**Zea mays ZEAMMB73_Zm00001d052809 – Heat shock protein 90-5 chloroplastic**

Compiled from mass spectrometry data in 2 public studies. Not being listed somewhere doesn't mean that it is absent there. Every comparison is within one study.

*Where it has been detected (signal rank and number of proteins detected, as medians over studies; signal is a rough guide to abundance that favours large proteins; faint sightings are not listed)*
• leaf [#630 of 1500 (1 study)]
• root [#740 of 1200 (1 study)]

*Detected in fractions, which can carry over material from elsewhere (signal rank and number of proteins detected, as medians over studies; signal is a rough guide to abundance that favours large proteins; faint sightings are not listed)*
• leaf, depleted of abundant proteins [#440 of 2100 (1 study)]

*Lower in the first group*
• drought (10 days) vs well-watered, in inbred B73, in RuBisCO-depleted leaf extracts of maize inbred B73: 2.2-fold (n=3)
• PEG osmotic stress vs control in sensitive line, in leaves of popcorn maize seedlings of the osmotic-sensitive inbred line 1877-3: 1.8-fold (n=3)